Plasmodium berghei PBANKA_1019500, 60S ribosomal protein L5, putative

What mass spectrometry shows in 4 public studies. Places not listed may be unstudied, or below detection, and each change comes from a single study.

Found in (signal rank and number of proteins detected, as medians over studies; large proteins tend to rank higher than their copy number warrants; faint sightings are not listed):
schizonts — no. 110 of 1800 (1 study)
zygotes — no. 100 of 1200 (1 study)
salivary gland (Anopheles gambiae with Plasmodium berghei) — no. 1500 of 3000 (1 study)

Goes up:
salivary glands of adult female Anopheles gambiae mosquitoes; Plasmodium berghei infection vs uninfected: quantified only in P. berghei infected (n=3)

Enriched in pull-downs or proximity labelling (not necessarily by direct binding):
anti-RFP pull-downs from Plasmodium berghei ANKA schizonts; mCherry-PP1c pull-down vs wild-type control pull-down: 2.4× (n=5)